CSDE1 – Cold shock domain containing E1 in Macaca fascicularis

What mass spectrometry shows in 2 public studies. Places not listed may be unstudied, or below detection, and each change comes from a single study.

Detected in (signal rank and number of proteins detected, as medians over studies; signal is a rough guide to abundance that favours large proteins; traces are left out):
- spinal cord; rank 950 of 5200 (1 study)
- cerebral cortex; rank 1000 of 5300 (1 study)

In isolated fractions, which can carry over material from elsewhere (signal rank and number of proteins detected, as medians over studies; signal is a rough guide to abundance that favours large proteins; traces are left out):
- cerebral cortex, synaptosomes; rank 1500 of 7900 (1 study)